Bacillus subtilis truB (tRNA pseudouridine synthase B) [P32732]

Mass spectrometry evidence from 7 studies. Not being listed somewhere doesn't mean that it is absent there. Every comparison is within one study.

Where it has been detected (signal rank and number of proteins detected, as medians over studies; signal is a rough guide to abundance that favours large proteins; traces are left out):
spores — #650 of 1800 (1 study)
cultured cells — #900 of 1800 (4 studies, 860 to 1200)
pellicle biofilm — #1400 of 2500 (1 study)

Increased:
subtilin-induced IsaA production (2 h) vs non-induced, in cytosolic fraction of Bacillus subtilis 168 carrying pRAG3::isaA grown in LB medium: quantified only in IsaA induced (n=3)

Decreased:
32 h vs 8 h of biofilm growth, in pellicle biofilm of Bacillus subtilis NCIB 3610: 1.5× (n=3)